# At3g25545, AT3g25550/MWL2_17, Arabidopsis thaliana

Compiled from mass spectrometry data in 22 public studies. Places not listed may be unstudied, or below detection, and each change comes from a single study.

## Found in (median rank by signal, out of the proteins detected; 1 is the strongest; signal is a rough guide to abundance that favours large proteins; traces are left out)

  seed	#2100 of 7800 (1 study)
  seedling	#1900 of 5800 (7 studies, 1100 to 3300)
  rosette	#1900 of 4600 (2 studies, 1200 to 2500)
  whole plant	#2600 of 7700 (2 studies, 2300 to 2800)
  root	#2700 of 7600 (3 studies, 1800 to 4000)
  shoot	#2500 of 6000 (3 studies, 1300 to 2500)
  leaf	#2500 of 4000 (2 studies, 2200 to 2800)
  leaf epidermis	#2600 of 3700 (1 study)
  cell suspension culture	#3200 of 4800 (1 study)

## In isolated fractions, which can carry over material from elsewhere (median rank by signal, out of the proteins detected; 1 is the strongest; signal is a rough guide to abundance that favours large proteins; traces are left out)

  cell suspension culture, soluble fraction	#1100 of 6000 (1 study)

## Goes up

  Cvi-0 vs Col-0, imbibed seeds, polysomal fraction, in seeds of Arabidopsis thaliana accession Cvi-0 vs seeds of Arabidopsis thaliana accession Col-0: 2.3× (n=3)

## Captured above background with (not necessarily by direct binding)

  PAG1 pull-down vs untagged Col-0 control, both without ATP, in affinity purifications from Arabidopsis thaliana seedlings: quantified only in PAG1 no ATP (n=3)
  PAG1 pull-down vs untagged Col-0 control, both with ATP, in affinity purifications from Arabidopsis thaliana seedlings: quantified only in PAG1 +ATP (n=3)